Saccharomyces cerevisiae SWR1-complex protein 4 (SWC4)

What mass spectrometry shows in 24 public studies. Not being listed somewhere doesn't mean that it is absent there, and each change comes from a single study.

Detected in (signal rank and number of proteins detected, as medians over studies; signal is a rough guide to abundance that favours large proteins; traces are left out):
  cultured cells: #2400 of 3900 (20 studies, middle half 1900 to 2600)

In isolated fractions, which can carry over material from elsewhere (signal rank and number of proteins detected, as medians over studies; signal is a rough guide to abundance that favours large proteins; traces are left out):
  cultured cells, chromatin: #310 of 4300 (2 studies, 200 to 420)
  cultured cells, mitochondria: #940 of 4100 (1 study)
  cultured cells, nucleus: #1000 of 3400 (1 study)

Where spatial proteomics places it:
  nucleus: yeast cells

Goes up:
  37 °C for 60 min vs 25 °C, Hsf1-depleted Msn2/4-deleted cells [Saccharomyces cerevisiae cells]: 2.4-fold (n=3)

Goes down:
  nitrogen limitation (C/N 50) vs carbon limitation [Saccharomyces cerevisiae chemostat cultures at dilution rate 0.2 per hour]: 1.5-fold (n=2)
  Zeocin vs untreated, in wild-type cells [chromatin fraction of alpha-factor G1-arrested Saccharomyces cerevisiae cells]: 2.5-fold (n=3)